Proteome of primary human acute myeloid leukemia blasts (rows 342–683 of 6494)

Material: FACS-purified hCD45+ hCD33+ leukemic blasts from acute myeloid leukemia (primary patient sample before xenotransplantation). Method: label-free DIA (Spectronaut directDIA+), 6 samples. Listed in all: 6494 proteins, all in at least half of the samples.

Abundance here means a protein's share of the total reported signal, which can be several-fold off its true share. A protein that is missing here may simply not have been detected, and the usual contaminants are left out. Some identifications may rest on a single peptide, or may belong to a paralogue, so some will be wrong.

T-complex protein 1 subunit epsilon (CCT5): 0.052%; Endoplasmic reticulum resident protein 44 (ERP44): 0.052%; Palmitoyl-protein thioesterase ABHD10, mitochondrial (ABHD10): 0.052%; MICOS complex subunit MIC60 (IMMT): 0.052%; Glucose-6-phosphate 1-dehydrogenase (G6PD): 0.052%; 26S proteasome regulatory subunit 10B (PSMC6): 0.052%; Sorbitol dehydrogenase (SORD): 0.052%; Aconitate hydratase, mitochondrial (ACO2): 0.051%; Transformer-2 protein homolog beta (TRA2B): 0.051%; EF-hand domain-containing protein D2 (EFHD2): 0.051%; Small ribosomal subunit protein eS27-like (Rps27l): 0.051%; N-acetylneuraminate-9-phosphate synthase (NANS): 0.051%; Proteasome subunit alpha type-3 (Psma3): 0.051%; C-1-tetrahydrofolate synthase, cytoplasmic (MTHFD1): 0.051%; Beta-galactosidase (GLB1): 0.051%; Eukaryotic initiation factor 4A-III (EIF4A3): 0.051%; N-acetyl-D-glucosamine kinase (NAGK): 0.05%; Thioredoxin reductase 1, cytoplasmic (TXNRD1): 0.05%; 26S proteasome non-ATPase regulatory subunit 14 (PSMD14): 0.05%; Large ribosomal subunit protein eL32 (RPL32): 0.05%; Annexin A5 (ANXA5): 0.05%; Cell cycle and apoptosis regulator protein 2 (CCAR2): 0.05%; Lamin-B2 (LMNB2): 0.05%; Heterogeneous nuclear ribonucleoprotein U-like protein 2 (HNRNPUL2): 0.049%; Splicing factor U2AF 35 kDa subunit (U2AF1): 0.049%; Dipeptidyl peptidase 1 (CTSC): 0.049%; Acid ceramidase (ASAH1): 0.049%; Rho GDP-dissociation inhibitor 2 (ARHGDIB): 0.049%; Peroxiredoxin-1 (PRDX1): 0.049%.
Nucleoside diphosphate kinase B (NME2): 0.049%; Peptidyl-prolyl cis-trans isomerase FKBP5 (FKBP5): 0.048%; Annexin A2 (ANXA2): 0.048%; Flavin reductase (NADPH) (BLVRB): 0.048%; Leucine-rich PPR motif-containing protein, mitochondrial (LRPPRC): 0.048%; PRA1 family protein 3 (ARL6IP5): 0.048%; Guanine nucleotide-binding protein G(i) subunit alpha-2 (GNAI2): 0.048%; H/ACA ribonucleoprotein complex subunit DKC1 (DKC1): 0.047%; Phosphoglycerate kinase 2 (PGK2): 0.047%; Succinate dehydrogenase [ubiquinone] iron-sulfur subunit, mitochondrial (SDHB): 0.047%; Large ribosomal subunit protein eL28 (RPL28): 0.047%; Protein ERGIC-53 (LMAN1): 0.047%; Ethylmalonyl-CoA decarboxylase (ECHDC1): 0.047%; Glutathione peroxidase 1 (GPX1): 0.046%; Carbonyl reductase [NADPH] 1 (CBR1): 0.046%; Nucleolar protein 58 (NOP58): 0.046%; NHL repeat-containing protein 3 (NHLRC3): 0.046%; 3-ketoacyl-CoA thiolase, mitochondrial (ACAA2): 0.046%; Ubiquitin-conjugating enzyme E2 variant 3 (UEVLD): 0.046%; Lon protease homolog, mitochondrial (LONP1): 0.046%; ATP-dependent RNA helicase DHX15 (Dhx15): 0.046%; Ubiquitin-like domain-containing CTD phosphatase 1 (UBLCP1): 0.046%; Hydroxymethylglutaryl-CoA lyase, mitochondrial (HMGCL): 0.046%; Alcohol dehydrogenase class-3 (ADH5): 0.046%; Rho guanine nucleotide exchange factor 1 (ARHGEF1): 0.046%; Phosphoglucomutase-1 (PGM1): 0.046%; Adenosylhomocysteinase (AHCY): 0.045%; Large ribosomal subunit protein eL34 (RPL34): 0.045%; N-acetylglucosamine-6-sulfatase (GNS): 0.045%.
Oligosaccharyltransferase complex subunit OSTC (Ostc): 0.045%; Vacuolar protein sorting-associated protein 29 (Vps29): 0.045%; Tryptophan--tRNA ligase, cytoplasmic (WARS1): 0.045%; Electron transfer flavoprotein subunit beta (ETFB): 0.045%; Large ribosomal subunit protein eL21 (RPL21): 0.045%; Putative RNA-binding protein Luc7-like 2 (Luc7l2): 0.045%; Dipeptidyl peptidase 3 (DPP3): 0.045%; FUN14 domain-containing protein 2 (FUNDC2): 0.044%; Ribosomal L1 domain-containing protein 1 (RSL1D1): 0.044%; 26S proteasome regulatory subunit 4 (PSMC1): 0.044%; Nucleoside diphosphate kinase A (NME1): 0.044%; Large ribosomal subunit protein eL29 (RPL29): 0.044%; Drebrin-like protein (DBNL): 0.044%; Translocon-associated protein subunit gamma (Ssr3): 0.044%; Cytosol aminopeptidase (LAP3): 0.043%; Adenine phosphoribosyltransferase (APRT): 0.043%; eIF5-mimic protein 2 (BZW1): 0.043%; Glutamine amidotransferase-like class 1 domain-containing protein 3, mitochondrial (GATD3): 0.043%; UDP-glucose:glycoprotein glucosyltransferase 1 (UGGT1): 0.043%; Putative heat shock protein HSP 90-alpha A4 (HSP90AA4P): 0.043%; Small ribosomal subunit protein eS12 (RPS12): 0.043%; Cystatin-B (CSTB): 0.043%; Protein PML (PML): 0.043%; Cathepsin G (CTSG): 0.042%; Glyoxylate reductase/hydroxypyruvate reductase (GRHPR): 0.042%; Talin-1 (TLN1): 0.042%; DNA topoisomerase 1 (TOP1): 0.042%; Ferritin light chain (FTL): 0.042%; Small ribosomal subunit protein eS24 (RPS24): 0.042%.
Annexin A11 (ANXA11): 0.042%; L-xylulose reductase (DCXR): 0.042%; Extended synaptotagmin-2 (ESYT2): 0.041%; Small ribosomal subunit protein uS5 (RPS2): 0.041%; DNA replication licensing factor MCM7 (MCM7): 0.041%; Proteasome subunit beta type-2 (PSMB2): 0.041%; Aminopeptidase B (RNPEP): 0.041%; Dipeptidyl peptidase 2 (DPP7): 0.041%; Rho-related GTP-binding protein RhoG (RHOG): 0.041%; WD repeat-containing protein 5 (WDR5): 0.04%; Hepatoma-derived growth factor (HDGF): 0.04%; Large ribosomal subunit protein uL13 (RPL13A): 0.04%; BBSome complex member BBS2 (BBS2): 0.04%; Mitochondrial 2-oxoglutarate/malate carrier protein (SLC25A11): 0.04%; Ragulator complex protein LAMTOR3 (LAMTOR3): 0.04%; ATP synthase peripheral stalk subunit OSCP, mitochondrial (ATP5PO): 0.04%; Protein NipSnap homolog 2 (NIPSNAP2): 0.039%; ATP-dependent 6-phosphofructokinase, platelet type (PFKP): 0.039%; Short-chain specific acyl-CoA dehydrogenase, mitochondrial (ACADS): 0.039%; Glutathione reductase, mitochondrial (GSR): 0.039%; T-complex protein 1 subunit delta (CCT4): 0.039%; Small nuclear ribonucleoprotein Sm D1 (SNRPD1): 0.039%; Isoleucine--tRNA ligase, mitochondrial (IARS2): 0.039%; DNA replication licensing factor MCM2 (MCM2): 0.039%; Twinfilin-2 (TWF2): 0.039%; Reticulon-3 (RTN3): 0.039%; Protein arginine N-methyltransferase 1 (PRMT1): 0.039%; ADP-ribosylation factor 6 (ARF6): 0.038%; Rho GTPase-activating protein 4 (ARHGAP4): 0.038%.
Quinone oxidoreductase (CRYZ): 0.038%; CUGBP Elav-like family member 2 (CELF2): 0.038%; Probable ATP-dependent RNA helicase DDX17 (DDX17): 0.038%; Small ribosomal subunit protein uS19 (RPS15): 0.038%; Hsp90 co-chaperone Cdc37 (CDC37): 0.037%; Reticulocalbin-1 (RCN1): 0.037%; Dihydrolipoyllysine-residue acetyltransferase component of pyruvate dehydrogenase complex, mitochondrial (DLAT): 0.037%; Coronin-7 (CORO7): 0.037%; E3 ubiquitin/ISG15 ligase TRIM25 (TRIM25): 0.037%; Ras-related protein Rab-14 (RAB14): 0.037%; Gamma-tubulin complex component 6 (TUBGCP6): 0.037%; Replication protein A 70 kDa DNA-binding subunit (RPA1): 0.037%; Formin-like protein 1 (FMNL1): 0.037%; Lysosomal Pro-X carboxypeptidase (PRCP): 0.037%; NADH dehydrogenase [ubiquinone] 1 alpha subcomplex subunit 11 (NDUFA11): 0.036%; Unconventional myosin-Ig (MYO1G): 0.036%; Very-long-chain 3-oxoacyl-CoA reductase (HSD17B12): 0.036%; Polypyrimidine tract-binding protein 2 (Ptbp2): 0.036%; Ras-related protein Rap-1A (RAP1A): 0.036%; Translocon-associated protein subunit delta (SSR4): 0.036%; Persulfide dioxygenase ETHE1, mitochondrial (ETHE1): 0.036%; Heterogeneous nuclear ribonucleoprotein A0 (HNRNPA0): 0.036%; Ras-related protein Rab-1A (RAB1A): 0.036%; Calmodulin-1 (CALM1/CALM2/CALM3): 0.036%; T-complex protein 1 subunit beta (CCT2): 0.036%; Zyxin (ZYX): 0.036%; Gamma-glutamylcyclotransferase (GGCT): 0.036%; Mitochondrial proton/calcium exchanger protein (LETM1): 0.036%; Acidic leucine-rich nuclear phosphoprotein 32 family member B (ANP32B): 0.036%.
Eukaryotic peptide chain release factor subunit 1 (ETF1): 0.035%; Serine/threonine-protein phosphatase 2A activator (PTPA): 0.035%; T-complex protein 1 subunit alpha (TCP1): 0.035%; Pyroglutamyl-peptidase 1 (Pgpep1): 0.035%; Dihydrolipoyl dehydrogenase, mitochondrial (DLD): 0.035%; VPS35 endosomal protein-sorting factor-like (VPS35L): 0.035%; Lysine--tRNA ligase (KARS1): 0.035%; D-3-phosphoglycerate dehydrogenase (PHGDH): 0.035%; Synaptogyrin-2 (SYNGR2): 0.035%; CD63 antigen (CD63): 0.035%; Proteasome subunit beta type-9 (PSMB9): 0.035%; Leucine--tRNA ligase, cytoplasmic (LARS1): 0.035%; 14-3-3 protein beta/alpha (YWHAB): 0.035%; MOB kinase activator 1B (MOB1B/MOB1A): 0.035%; Signal peptidase complex catalytic subunit SEC11A (SEC11A): 0.035%; tRNA N6-adenosine threonylcarbamoyltransferase (OSGEP): 0.034%; Regulator of chromosome condensation (RCC1): 0.034%; Adenosine 5'-monophosphoramidase HINT1 (HINT1): 0.034%; Arginine--tRNA ligase, cytoplasmic (RARS1): 0.034%; Protein unc-13 homolog D (UNC13D): 0.034%; Guanine nucleotide-binding protein G(I)/G(S)/G(T) subunit beta-1 (GNB1): 0.034%; Heat shock protein HSP 90-beta (HSP90AB1): 0.034%; Calcyclin-binding protein (CACYBP): 0.034%; Eukaryotic translation initiation factor 2 subunit 2 (EIF2S2): 0.034%; Solute carrier family 25 member 3 (SLC25A3): 0.034%; Nesprin-1 (SYNE1): 0.033%; SUMO-activating enzyme subunit 2 (UBA2): 0.033%; Programmed cell death 6-interacting protein (PDCD6IP): 0.033%; E3 ubiquitin-protein ligase RNF213 (RNF213): 0.033%.
Lysosomal alpha-glucosidase (GAA): 0.033%; Eukaryotic translation initiation factor 3 subunit A (EIF3A): 0.033%; Beta-hexosaminidase subunit alpha (HEXA): 0.033%; Transmembrane protein 205 (TMEM205): 0.033%; F-actin-capping protein subunit alpha-2 (CAPZA2): 0.033%; Tripeptidyl-peptidase 2 (TPP2): 0.033%; Unconventional myosin-If (MYO1F): 0.033%; Vesicle-trafficking protein SEC22b (Sec22b): 0.033%; ATP-dependent 6-phosphofructokinase, liver type (PFKL): 0.033%; Ensconsin (MAP7): 0.033%; Omega-amidase NIT2 (NIT2): 0.032%; RNA-binding protein FUS (FUS): 0.032%; Glutaredoxin-3 (GLRX3): 0.032%; RNA-binding protein with serine-rich domain 1 (RNPS1): 0.032%; Coronin-1B (CORO1B): 0.032%; Phosphoenolpyruvate carboxykinase [GTP], mitochondrial (PCK2): 0.032%; Acylamino-acid-releasing enzyme (APEH): 0.032%; NADH-ubiquinone oxidoreductase 75 kDa subunit, mitochondrial (NDUFS1): 0.032%; Tubulin--tyrosine ligase-like protein 12 (TTLL12): 0.032%; Serine/threonine-protein phosphatase PP1-alpha catalytic subunit (PPP1CA): 0.032%; Eukaryotic translation initiation factor 4 gamma 1 (EIF4G1): 0.032%; Serpin B9 (SERPINB9): 0.032%; Proteasome subunit alpha type-5 (PSMA5): 0.032%; Serine/arginine-rich splicing factor 5 (Srsf5): 0.032%; Hematopoietic lineage cell-specific protein (HCLS1): 0.032%; Ubiquitin-conjugating enzyme E2 N (UBE2N): 0.032%; Aspartate--tRNA ligase, cytoplasmic (DARS1): 0.032%; SUN domain-containing protein 2 (SUN2): 0.031%; Protein canopy homolog 3 (CNPY3): 0.031%.
Synaptogyrin-1 (SYNGR1): 0.031%; Large ribosomal subunit protein eL20 (RPL18A): 0.031%; Non-POU domain-containing octamer-binding protein (NONO): 0.031%; Lysosome membrane protein 2 (SCARB2): 0.031%; Extended synaptotagmin-1 (ESYT1): 0.031%; E3 SUMO-protein ligase RanBP2 (RANBP2): 0.031%; Beta-glucuronidase (GUSB): 0.031%; NEDD8-activating enzyme E1 regulatory subunit (NAE1): 0.031%; Protein transport protein Sec24C (SEC24C): 0.031%; Isoleucine--tRNA ligase, cytoplasmic (IARS1): 0.031%; U3 small nucleolar ribonucleoprotein protein IMP3 (IMP3): 0.031%; HLA class I histocompatibility antigen, B alpha chain (HLA-B): 0.031%; Small COPII coat GTPase SAR1A (SAR1A): 0.031%; Eukaryotic initiation factor 4A-II (Eif4a2): 0.031%; SWI/SNF-related matrix-associated actin-dependent regulator of chromatin subfamily B member 1 (SMARCB1): 0.03%; Delta-1-pyrroline-5-carboxylate dehydrogenase, mitochondrial (ALDH4A1): 0.03%; Leucine-rich repeat-containing protein 59 (LRRC59): 0.03%; Probable ATP-dependent RNA helicase DDX23 (DDX23): 0.03%; Small nuclear ribonucleoprotein-associated proteins B and B' (SNRPB/SNRPN): 0.03%; 26S proteasome regulatory subunit 7 (PSMC2): 0.03%; Neutrophil cytosol factor 4 (NCF4): 0.03%; Beta-mannosidase (MANBA): 0.03%; Lymphocyte-specific protein 1 (LSP1): 0.03%; S-formylglutathione hydrolase (ESD): 0.03%; Lysophosphatidylcholine acyltransferase 2 (LPCAT2): 0.03%; Synaptic vesicle membrane protein VAT-1 homolog (VAT1): 0.03%; ATP-dependent RNA helicase DDX1 (DDX1): 0.03%; Glycogen phosphorylase, brain form (PYGB): 0.03%; Protein LYRIC (MTDH): 0.03%.
Procollagen galactosyltransferase 1 (COLGALT1): 0.03%; Erlin-1 (ERLIN1): 0.03%; 26S proteasome regulatory subunit 8 (PSMC5): 0.03%; Valine--tRNA ligase (VARS1): 0.03%; Cytochrome b-c1 complex subunit Rieske, mitochondrial (UQCRFS1): 0.03%; Proteasome activator complex subunit 1 (PSME1): 0.03%; Mitochondrial import receptor subunit TOM40 homolog (TOMM40): 0.029%; Thiosulfate sulfurtransferase (TST): 0.029%; HLA class II histocompatibility antigen, DR alpha chain (HLA-DRA): 0.029%; Structural maintenance of chromosomes protein 3 (Smc3): 0.029%; Asparagine--tRNA ligase, cytoplasmic (NARS1): 0.029%; Actin-related protein 2/3 complex subunit 1B (ARPC1B): 0.029%; Transmembrane emp24 domain-containing protein 9 (Tmed9): 0.029%; Threonine--tRNA ligase 1, cytoplasmic (TARS1): 0.029%; Na(+)/H(+) exchange regulatory cofactor NHE-RF1 (NHERF1): 0.029%; 5'-3' exoribonuclease 2 (XRN2): 0.029%; Alpha-centractin (ACTR1A): 0.029%; Non-selective voltage-gated ion channel VDAC2 (VDAC2): 0.029%; Ergosterol biosynthetic protein 28 homolog (ERG28): 0.029%; MOB-like protein phocein (Mob4): 0.029%; Nibrin (NBN): 0.029%; Signal peptidase complex subunit 3 (SPCS3): 0.029%; Tubulin alpha-4A chain (TUBA4A): 0.029%; Large ribosomal subunit protein eL30 (RPL30): 0.029%; Eukaryotic translation initiation factor 5 (EIF5): 0.029%; Diphosphoinositol polyphosphate phosphohydrolase 1 (NUDT3): 0.029%; Methylcrotonoyl-CoA carboxylase beta chain, mitochondrial (MCCC2): 0.029%; Gamma-interferon-inducible protein 16 (IFI16): 0.029%; Proliferating cell nuclear antigen (PCNA): 0.028%.
Deoxyuridine 5'-triphosphate nucleotidohydrolase, mitochondrial (DUT): 0.028%; Non-selective voltage-gated ion channel VDAC1 (VDAC1): 0.028%; Heterogeneous nuclear ribonucleoprotein F (HNRNPF): 0.028%; Nucleolar and coiled-body phosphoprotein 1 (NOLC1): 0.028%; H/ACA ribonucleoprotein complex subunit 2 (NHP2): 0.028%; Sarcoplasmic/endoplasmic reticulum calcium ATPase 3 (ATP2A3): 0.028%; Succinate--CoA ligase [GDP-forming] subunit beta, mitochondrial (SUCLG2): 0.028%; Tropomyosin alpha-4 chain (TPM4): 0.028%; ATP synthase F(0) complex subunit g, mitochondrial (ATP5MG): 0.028%; 14-3-3 protein gamma (YWHAG): 0.028%; Adipose-secreted signaling protein (ADISSP): 0.028%; Rho guanine nucleotide exchange factor 2 (ARHGEF2): 0.028%; ELAV-like protein 1 (ELAVL1): 0.028%; Cell division cycle and apoptosis regulator protein 1 (CCAR1): 0.028%; Glutamine--tRNA ligase (QARS1): 0.027%; Pinin (PNN): 0.027%; Guanine nucleotide-binding protein G(i) subunit alpha-3 (GNAI3): 0.027%; Endoplasmic reticulum metallopeptidase 1 (ERMP1): 0.027%; Ras-related protein Rab-10 (RAB10): 0.027%; 26S proteasome non-ATPase regulatory subunit 5 (PSMD5): 0.027%; Ras-related protein Rab-18 (Rab18): 0.027%; Myb-binding protein 1A (MYBBP1A): 0.027%; Fructose-bisphosphate aldolase C (ALDOC): 0.027%; Serine/threonine-protein phosphatase CPPED1 (CPPED1): 0.027%; Proteasome subunit beta type-10 (PSMB10): 0.027%; U6 snRNA-associated Sm-like protein LSm2 (Lsm2): 0.027%; Proteasome subunit beta type-8 (PSMB8): 0.027%; Membrane-bound acylglycerophosphatidylinositol O-acyltransferase MBOAT7 (MBOAT7): 0.027%; Tapasin (TAPBP): 0.027%.
Transcription factor A, mitochondrial (TFAM): 0.027%; Transmembrane emp24 domain-containing protein 4 (TMED4): 0.027%; ADP-sugar pyrophosphatase (NUDT5): 0.027%; Developmentally-regulated GTP-binding protein 1 (Drg1): 0.027%; Cathepsin S (CTSS): 0.027%; Thioredoxin domain-containing protein 17 (TXNDC17): 0.027%; Nicotinamide phosphoribosyltransferase (NAMPT): 0.027%; ATP-dependent RNA helicase DDX18 (DDX18): 0.027%; Proteasome subunit beta type-1 (PSMB1): 0.027%; DnaJ homolog subfamily C member 9 (DNAJC9): 0.027%; Cyclin-dependent kinase 6 (CDK6): 0.027%; Methionine adenosyltransferase 2 subunit beta (MAT2B): 0.027%; Apoptosis-associated speck-like protein containing a CARD (PYCARD): 0.027%; Serine/arginine-rich splicing factor 9 (SRSF9): 0.027%; Protein NipSnap homolog 1 (NIPSNAP1): 0.027%; Ras-related protein Rab-2A (Rab2a): 0.027%; NADH dehydrogenase [ubiquinone] 1 alpha subcomplex subunit 10, mitochondrial (NDUFA10): 0.027%; Glycerol-3-phosphate dehydrogenase, mitochondrial (GPD2): 0.027%; Heme oxygenase 2 (HMOX2): 0.027%; Coactosin-like protein (COTL1): 0.026%; Sorting nexin-5 (SNX5): 0.026%; 3-mercaptopyruvate sulfurtransferase (MPST): 0.026%; Puromycin-sensitive aminopeptidase (NPEPPS): 0.026%; 3-hydroxyisobutyrate dehydrogenase, mitochondrial (HIBADH): 0.026%; DNA-directed RNA polymerase II subunit RPB2 (POLR2B): 0.026%; Nuclear pore complex protein Nup107 (NUP107): 0.026%; Ezrin (EZR): 0.026%; Grancalcin (GCA): 0.026%; Aspartyl aminopeptidase (DNPEP): 0.026%.
Far upstream element-binding protein 2 (KHSRP): 0.026%; Long-chain-fatty-acid--CoA ligase 1 (ACSL1): 0.026%; Neutrophil elastase (ELANE): 0.026%; Heat shock 70 kDa protein 4 (HSPA4): 0.026%; Multifunctional procollagen lysine hydroxylase and glycosyltransferase LH3 (PLOD3): 0.026%; Acyl-coenzyme A thioesterase 13 (ACOT13): 0.026%; Endoplasmic reticulum chaperone BiP (HSPA5): 0.026%; Ubiquitin-ribosomal protein eS31 fusion protein (RPS27A): 0.026%; V-type proton ATPase catalytic subunit A (ATP6V1A): 0.026%; BUB3-interacting and GLEBS motif-containing protein ZNF207 (ZNF207): 0.026%; Eukaryotic translation initiation factor 3 subunit E (EIF3E): 0.025%; Eukaryotic translation initiation factor 3 subunit M (EIF3M): 0.025%; Histone acetyltransferase type B catalytic subunit (HAT1): 0.025%; DNA repair protein RAD50 (RAD50): 0.025%; Antigen peptide transporter 1 (TAP1): 0.025%; Insulin-like growth factor 2 mRNA-binding protein 2 (IGF2BP2): 0.025%; Matrin-3 (MATR3): 0.025%; DNA mismatch repair protein Msh3 (MSH3): 0.025%; Dihydropyrimidine dehydrogenase [NADP(+)] (DPYD): 0.025%; Engulfment and cell motility protein 1 (ELMO1): 0.025%; Nucleolar RNA helicase 2 (DDX21): 0.025%; Apoptosis regulator BAX (BAX): 0.025%; Myosin phosphatase Rho-interacting protein (MPRIP): 0.025%.